Chlorocebus sabaeus Cullin 3 (CUL3)

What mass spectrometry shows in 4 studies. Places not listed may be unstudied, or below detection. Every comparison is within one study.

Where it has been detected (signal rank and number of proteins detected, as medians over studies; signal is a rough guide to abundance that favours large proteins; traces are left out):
* Vero E6 cells  rank 520 of 5100 (2 studies, 370 to 680)
* Vero E6 cells (Chlorocebus sabaeus with Severe acute respiratory syndrome coronavirus 2)  rank 650 of 4400 (3 studies, 480 to 2500)
* COS-7 cells  rank 1200 of 7900 (1 study)